# YDR476C (Uncharacterized protein YDR476C) in Saccharomyces cerevisiae

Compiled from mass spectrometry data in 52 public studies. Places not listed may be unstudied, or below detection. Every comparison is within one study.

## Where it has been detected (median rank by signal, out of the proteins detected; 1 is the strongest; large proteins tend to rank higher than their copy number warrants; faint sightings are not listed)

cultured cells [#1800 of 3700 (43 studies, middle half 1600 to 2100)]
meiotic cells [#1700 of 2600 (1 study)]

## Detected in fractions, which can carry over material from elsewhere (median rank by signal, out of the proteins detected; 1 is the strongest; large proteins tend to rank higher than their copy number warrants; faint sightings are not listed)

cultured cells, 6,000 g pellet [#660 of 4000 (1 study)]
cultured cells, mitochondria [#610 of 3300 (2 studies, 500 to 710)]
cultured cells, 1,000 g pellet [#930 of 3900 (1 study)]
cultured cells, 3,000 g pellet [#970 of 3900 (1 study)]
cultured cells, 12,000 g pellet [#1000 of 3600 (1 study)]

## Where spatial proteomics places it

endoplasmic reticulum [yeast cells]

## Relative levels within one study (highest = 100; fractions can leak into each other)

fractions of cultured cells: 6,000 g pellet 100, 3,000 g pellet 73, 1,000 g pellet 65, 12,000 g pellet 43, down to 24,000 g pellet 13

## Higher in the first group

tunicamycin (4 h) vs untreated — wild-type Saccharomyces cerevisiae cells grown in SCD medium — 3.2-fold (n=4)
rpn4 deletion vs wild type, both untreated — wild-type Saccharomyces cerevisiae cells grown in SCD medium — 1.5-fold (n=4)
tunicamycin (4 h) vs untreated, in rpn4 deletion cells — wild-type Saccharomyces cerevisiae cells grown in SCD medium — 1.9-fold (n=4)
ups1Δ vs wild type — Saccharomyces cerevisiae cells grown in synthetic complete glucose medium — 2.2-fold (n=4)
8 mM DTT (2 h) vs untreated — whole-cell homogenate of Saccharomyces cerevisiae (strain SSY122) cells grown in SCD medium — 2.3-fold (n=3)
2 ug/ml tunicamycin (3 h) vs untreated — whole-cell homogenate of Saccharomyces cerevisiae (strain SSY122) cells grown in SCD medium — 2.5-fold (n=3)
prior heat shock vs no heat shock, 1 h glucose starvation with antimycin A — haploid Saccharomyces cerevisiae cells grown in SCD medium — 2.1-fold (n=4)

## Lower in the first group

37 °C for 60 min vs 25 °C, Hsf1-depleted Msn2/4-deleted cells — Saccharomyces cerevisiae cells — 1.5-fold (n=3)
Hsf1 depletion with Msn2/Msn4 deletion vs wild type, at 37 °C for 60 min — Saccharomyces cerevisiae cells — 1.5-fold (n=3)
PAN3 deletion vs wild type — Saccharomyces cerevisiae cells — 2.1-fold (n=4)
desiccated and rehydrated soluble fraction vs total lysate — clarified lysate of Saccharomyces cerevisiae BY4742 cells from log-phase culture — 6.1-fold (n=3)

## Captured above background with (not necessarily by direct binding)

Mcm4-GFP pull-down vs untagged control, both untreated — GFP-trap pull-downs from Saccharomyces cerevisiae W303 cells — 2.2-fold (n=4)
ALFA-tagged Lcb1 pull-down vs untagged control pull-down — anti-ALFA pull-downs from Saccharomyces cerevisiae cells — 3.3-fold (n=3)
ALFA-tagged Lcb1 lacking transmembrane helix 1 pull-down vs untagged control pull-down — anti-ALFA pull-downs from Saccharomyces cerevisiae cells — 2.2-fold (n=3)
V5-Pdr3 pull-down vs untagged control, both under import stress — anti-V5 pull-downs of V5-Pdr3 from W303 yeast cells vs anti-V5 pull-downs from W303 yeast cells (no V5 tag control) — quantified only in import stress (n=2)
Phb2-FLAG pull-down vs untagged wild-type control, LDS elution — anti-FLAG pull-downs from lysed mitochondria of Saccharomyces cerevisiae — 5.9-fold (n=3)

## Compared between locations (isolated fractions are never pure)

Elo3-isolated ER membranes vs whole cell lysate — Saccharomyces cerevisiae cells expressing Elo3 bait grown in SCD complete medium — 27-fold higher (n=3)
Rtn1-isolated ER membranes vs whole cell lysate — Saccharomyces cerevisiae cells expressing Rtn1 bait grown in SCD complete medium — 22-fold higher (n=3)